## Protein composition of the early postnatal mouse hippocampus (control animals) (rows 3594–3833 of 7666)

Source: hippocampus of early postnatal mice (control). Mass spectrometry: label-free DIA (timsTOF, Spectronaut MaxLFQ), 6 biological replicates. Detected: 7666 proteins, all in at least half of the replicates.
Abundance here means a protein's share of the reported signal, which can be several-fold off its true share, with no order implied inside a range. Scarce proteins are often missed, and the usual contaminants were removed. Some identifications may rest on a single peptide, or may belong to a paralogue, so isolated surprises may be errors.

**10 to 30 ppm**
symbol,description
2900026A02Rik,RIKEN cDNA 2900026A02 gene
Abcb9,ABC-type oligopeptide transporter ABCB9
Abhd10,"Palmitoyl-protein thioesterase ABHD10, mitochondrial"
Abhd11,sn-1-specific diacylglycerol lipase ABHD11
Adgrg1,Adhesion G-protein coupled receptor G1
Adnp,Activity-dependent neuroprotector homeobox protein
Afap1,Actin filament-associated protein 1
Ahsg,Alpha-2-HS-glycoprotein
Amer2,APC membrane recruitment protein 2
Amfr,E3 ubiquitin-protein ligase AMFR
Anxa11,Annexin A11
Ap1s2,AP-1 complex subunit sigma-2
Apoa4,Apolipoprotein A-IV
Arhgap12,Rho GTPase-activating protein 12
Arl6ip1,ADP-ribosylation factor-like protein 6-interacting protein 1
Arpin,Arpin
Atg4b,Cysteine protease
Atg5,Autophagy protein 5
Bcl11a,BCL11 transcription factor A
Bid,BH3-interacting domain death agonist
Btbd17,BTB/POZ domain-containing protein 17
Btf3,Transcription factor BTF3
Bud31,Protein BUD31 homolog
Cacnb3,Voltage-dependent L-type calcium channel subunit beta-3
Cacng2,Voltage-dependent calcium channel gamma-2 subunit
Camk2n2,Calcium/calmodulin-dependent protein kinase II inhibitor 2
Camlg,Guided entry of tail-anchored proteins factor CAMLG
Cbarp,Voltage-dependent calcium channel beta subunit-associated regulatory protein
Cbx1,Chromobox protein homolog 1
Cbx5,Chromobox protein homolog 5
Ccdc92,Coiled-coil domain-containing protein 92
Cdc23,Cell division cycle protein 23 homolog
Cept1,Choline/ethanolaminephosphotransferase 1
Cfdp1,Craniofacial development protein 1
Chm,Rab proteins geranylgeranyltransferase component A 1
Chmp6,Charged multivesicular body protein 6
Ciao2b,Cytosolic iron-sulfur assembly component 2B
Cmc1,COX assembly mitochondrial protein homolog
Cnot9,CCR4-NOT transcription complex subunit 9
Cog2,Conserved oligomeric Golgi complex subunit 2
Cog4,Conserved oligomeric Golgi complex subunit 4
Col1a1,Collagen alpha-1(I) chain
Commd2,COMM domain-containing protein 2
Comtd1,Catechol O-methyltransferase domain-containing protein 1
Cpt2,"Carnitine O-palmitoyltransferase 2, mitochondrial"
Crhbp,Corticotropin-releasing factor-binding protein
Csad,Cysteine sulfinic acid decarboxylase
Cstf3,Cleavage stimulation factor subunit 3
Ctps2,CTP synthase 2
Cttnbp2nl,CTTNBP2 N-terminal-like protein
Dctn6,Dynactin subunit 6
Ddhd2,Triacylglycerol hydrolase DDHD2
Ddi2,Protein DDI1 homolog 2
Dhcr7,7-dehydrocholesterol reductase
Disp2,Protein dispatched homolog 2
Dnajb14,DnaJ homolog subfamily B member 14
Dnmt1,DNA (cytosine-5)-methyltransferase 1
Dop1b,Protein DOP1B
Drap1,Dr1-associated corepressor
Ech1,"Delta(3,5)-Delta(2,4)-dienoyl-CoA isomerase, mitochondrial"
Eef1akmt1,EEF1A lysine methyltransferase 1
Elmod1,ELMO domain-containing protein 1
Epg5,Ectopic P granules protein 5 homolog
F3,Tissue factor
Fahd1,"Oxaloacetate tautomerase FAHD1, mitochondrial"
Fam171b,Protein FAM171B
Fam177a1,Protein FAM177A1
Fbxl18,F-box and leucine-rich repeat protein 18
Fbxo7,F-box only protein 7
Fcsk,L-fucose kinase
Fhip2a,FHF complex subunit HOOK interacting protein 2A
Flrt2,Leucine-rich repeat transmembrane protein FLRT2
Frrs1l,DOMON domain-containing protein FRRS1L
Gabrb2,Gamma-aminobutyric acid receptor subunit beta-2
Gadd45gip1,Large ribosomal subunit protein mL64
Gcat,"2-amino-3-ketobutyrate coenzyme A ligase, mitochondrial"
Get4,Golgi to ER traffic protein 4 homolog
Gfra2,GDNF family receptor alpha-2
Gga3,ADP-ribosylation factor-binding protein GGA3
Glb1,Beta-galactosidase
GOLGA7B,Golgin subfamily A member 7B
Golm2,Protein GOLM2
Gpaa1,GPI-anchor transamidase component GPAA1
Gstk1,Glutathione S-transferase kappa 1
Gtf2b,Transcription initiation factor IIB
Hcn4,Potassium/sodium hyperpolarization-activated cyclic nucleotide-gated channel 4
Hdhd5,Haloacid dehalogenase-like hydrolase domain-containing 5
Herc2,E3 ubiquitin-protein ligase HERC2
Hnmt,Histamine N-methyltransferase
Ids,Iduronate 2-sulfatase
Irf2bp2,Interferon regulatory factor 2-binding protein 2
Itgb8,Integrin beta-8
Jak1,Tyrosine-protein kinase
Kcnip4,Kv channel-interacting protein 4
Kif3b,Kinesin-like protein KIF3B
Kif3c,Kinesin-like protein KIF3C
Kndc1,Kinase non-catalytic C-lobe domain-containing protein 1
Las1l,Ribosomal biogenesis protein LAS1L
Lingo2,Leucine-rich repeat and immunoglobulin-like domain-containing nogo receptor-interacting protein 2
Lpcat1,Lysophosphatidylcholine acyltransferase 1
Lpp,Lipoma-preferred partner homolog
Lrfn5,Leucine-rich repeat and fibronectin type-III domain-containing protein 5
Lrrc8b,Volume-regulated anion channel subunit LRRC8B
Mcf2l,Guanine nucleotide exchange factor DBS
Mdga2,MAM domain-containing glycosylphosphatidylinositol anchor protein 2
Mettl9,Protein-L-histidine N-pros-methyltransferase
Mgrn1,E3 ubiquitin-protein ligase MGRN1
Mib2,E3 ubiquitin-protein ligase MIB2
Micos13,MICOS complex subunit MIC13
Micu1,"Calcium uptake protein 1, mitochondrial"
Mlycd,"Malonyl-CoA decarboxylase, mitochondrial"
Mmaa,"Methylmalonic aciduria type A homolog, mitochondrial"
Mpdz,Multiple PDZ domain protein
Mrpl11,Large ribosomal subunit protein uL11m
Mrpl45,Large ribosomal subunit protein mL45
Mrpl47,Large ribosomal subunit protein uL29m
Mrpl50,Large ribosomal subunit protein mL50
Mrpl53,Large ribosomal subunit protein mL53
Msrb2,"Methionine-R-sulfoxide reductase B2, mitochondrial"
Mtmr6,"Phosphatidylinositol-3,5-bisphosphate 3-phosphatase MTMR6"
Mycbp,c-Myc-binding protein
Nanp,N-acylneuraminate-9-phosphatase
Nfib,Nuclear factor 1 B-type
Nsg2,Neuronal vesicle trafficking-associated protein 2
Nup107,Nuclear pore complex protein Nup107
P4ha1,Prolyl 4-hydroxylase subunit alpha-1
Pam16,Mitochondrial import inner membrane translocase subunit TIM16
Pcbd1,Pterin-4-alpha-carbinolamine dehydratase
Pcm1,Pericentriolar material 1 protein
Pcnp,PEST proteolytic signal-containing nuclear protein
Pdlim4,PDZ and LIM domain protein 4
Peak1,Inactive tyrosine-protein kinase PEAK1
Pgbd5,PiggyBac transposable element-derived protein 5
Phaf1,Phagosome assembly factor 1
Phka1,"Phosphorylase b kinase regulatory subunit alpha, skeletal muscle isoform"
Pip4p1,"Type 1 phosphatidylinositol 4,5-bisphosphate 4-phosphatase"
Pla2g15,Lysosomal phospholipase A and acyltransferase
Plcb4,"1-phosphatidylinositol 4,5-bisphosphate phosphodiesterase"
Plin3,Perilipin-3
Pnkd,Probable thioesterase PNKD
Ppp1r14c,Protein phosphatase 1 regulatory subunit 14C
Ppp2r2c,Serine/threonine-protein phosphatase 2A 55 kDa regulatory subunit B gamma isoform
Prex2,"Phosphatidylinositol 3,4,5-trisphosphate-dependent Rac exchanger 2 protein"
Prmt7,Protein arginine N-methyltransferase 7
Prodh,"Proline dehydrogenase 1, mitochondrial"
Prps2,Ribose-phosphate pyrophosphokinase 2
Psmb7,Proteasome subunit beta type-7
Psmg2,Proteasome assembly chaperone 2
Pten,"Phosphatidylinositol 3,4,5-trisphosphate 3-phosphatase and dual-specificity protein phosphatase PTEN"
Ptp4a2,Protein tyrosine phosphatase type IVA 2
Ptpn5,Tyrosine-protein phosphatase non-receptor type 5
Rab30,Ras-related protein Rab-30
Rab33b,Ras-related protein Rab-33B
Rab8b,Ras-related protein Rab-8B
Rabgef1,Rab5 GDP/GTP exchange factor
Ralb,Ras-related protein Ral-B
Ramac,RNA guanine-N7 methyltransferase activating subunit
Rars2,"Probable arginine--tRNA ligase, mitochondrial"
Rbm17,Splicing factor 45
Rbm6,RNA-binding motif protein 6
Rbx1,E3 ubiquitin-protein ligase RBX1
Retreg3,Reticulophagy regulator 3
Rgma,Repulsive guidance molecule A
Rgs12,Regulator of G-protein signaling 12
Rgs17,Regulator of G-protein signaling 17
Rimoc1,RAB7A-interacting MON1-CCZ1 complex subunit 1
Rprd1a,Regulation of nuclear pre-mRNA domain-containing protein 1A
Rps6ka5,Ribosomal protein S6 kinase alpha-5
Rps6kc1,Ribosomal protein S6 kinase delta-1
Rwdd4,RWD domain-containing protein 4
S100a10,Protein S100-A10
Sacs,Sacsin
Scaper,S phase cyclin A-associated protein in the ER
Scg5,Neuroendocrine protein 7B2
Scn1b,Sodium channel regulatory subunit beta-1
Scn2b,Sodium channel regulatory subunit beta-2
Scrn3,Secernin-3
Scyl1,N-terminal kinase-like protein
Sdcbp,Syntenin-1
Sdr39u1,Epimerase family protein SDR39U1
Sec11c,Signal peptidase complex catalytic subunit SEC11C
Sec61a2,Protein transport protein Sec61 subunit alpha isoform 2
Sec61g,Protein transport protein Sec61 subunit gamma
Sec63,Translocation protein SEC63 homolog
Selenom,Selenoprotein M
Sema4a,Semaphorin-4A
Sidt1,SID1 transmembrane family member 1
Slc25a10,Mitochondrial dicarboxylate carrier
Slc30a1,Proton-coupled zinc antiporter SLC30A1
Slc7a1,High affinity cationic amino acid transporter 1
Slirp,"SRA stem-loop-interacting RNA-binding protein, mitochondrial"
Slit1,Slit homolog 1 protein
Smad4,Mothers against decapentaplegic homolog 4
Smarca1,SWI/SNF-related matrix-associated actin-dependent regulator of chromatin subfamily A member 1
Smarca5,SWI/SNF-related matrix-associated actin-dependent regulator of chromatin subfamily A member 5
Smarcd1,SWI/SNF-related matrix-associated actin-dependent regulator of chromatin subfamily D member 1
Snx15,Sorting nexin-15
Speg,Striated muscle-specific serine/threonine-protein kinase
Spg7,Mitochondrial inner membrane m-AAA protease component paraplegin
Spryd7,SPRY domain-containing protein 7
Srp14,Signal recognition particle 14 kDa protein
Srsf9,Serine/arginine-rich splicing factor 9
Ssh2,Protein phosphatase Slingshot homolog 2
Stam2,Signal transducing adapter molecule 2
Stk24,Serine/threonine-protein kinase 24
Stxbp3,Syntaxin-binding protein 3
Sumo1,Small ubiquitin-related modifier 1
Sympk,Symplekin
Tacc1,Transforming acidic coiled-coil-containing protein 1
Tamm41,"Phosphatidate cytidylyltransferase, mitochondrial"
Tbc1d10a,TBC1 domain family member 10A
Tbk1,Serine/threonine-protein kinase TBK1
Tbl1xr1,F-box-like/WD repeat-containing protein TBL1XR1
Tcf20,Transcription factor 20
Tcf25,Ribosome quality control complex subunit TCF25
Thyn1,Thymocyte nuclear protein 1
Timm8b,Mitochondrial import inner membrane translocase subunit Tim8 B
Tle1,Transducin-like enhancer protein 1
Tmco1,Calcium load-activated calcium channel
Tmem132e,Transmembrane protein 132E
Tns3,Tensin-3
Tpbg,Trophoblast glycoprotein
Trhde,Thyrotropin-releasing hormone-degrading ectoenzyme
Trim67,Tripartite motif-containing protein 67
Ttpal,Alpha-tocopherol transfer protein-like
Ttyh1,Protein tweety homolog 1
Tubgcp2,Gamma-tubulin complex component 2
Txndc15,Thioredoxin domain-containing protein 15
U2af1l4,Splicing factor U2AF 26 kDa subunit
Ubash3b,Ubiquitin-associated and SH3 domain-containing protein B
Ube2r2,Ubiquitin-conjugating enzyme E2 R2
Ublcp1,Ubiquitin-like domain-containing CTD phosphatase 1
Unc80,Protein unc-80 homolog
Upf2,Regulator of nonsense transcripts 2
Vti1a,Vesicle transport through interaction with t-SNAREs homolog 1A
Wbp11,WW domain-binding protein 11
Wdr20,WD repeat-containing protein 20
Wdr6,tRNA (34-2'-O)-methyltransferase regulator WDR6
Ythdc2,3'-5' RNA helicase YTHDC2
Zwint,Outer kinetochore KNL1 complex subunit ZWINT